**Zea mays ZEAMMB73_Zm00001d052316 (Ferritin)**

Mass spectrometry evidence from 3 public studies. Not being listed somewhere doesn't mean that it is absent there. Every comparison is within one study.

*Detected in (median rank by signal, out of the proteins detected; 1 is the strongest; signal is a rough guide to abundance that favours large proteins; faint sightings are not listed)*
root: no. 610 of 5200 (1 study)
leaf: no. 500 of 1700 (1 study)
callus: no. 660 of 1100 (1 study)

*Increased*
callus induced from mature embryo (one month) vs mature embryo — callus induced in culture from mature zygotic embryos of maize Tuxpeño VS-535 vs mature zygotic embryos of maize Tuxpeño VS-535 — quantified only in Callus from mature (n=3)
water stress vs well-watered — leaves of drought-sensitive popcorn inbred line L61 (Zea mays var. everta) — 2.7× (n=3)

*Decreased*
live vs autoclaved Andropogon inoculum, both under ambient moisture — roots of greenhouse-grown maize plants inoculated with Andropogon virginicus soil rhizobiota — 6.6× (n=3)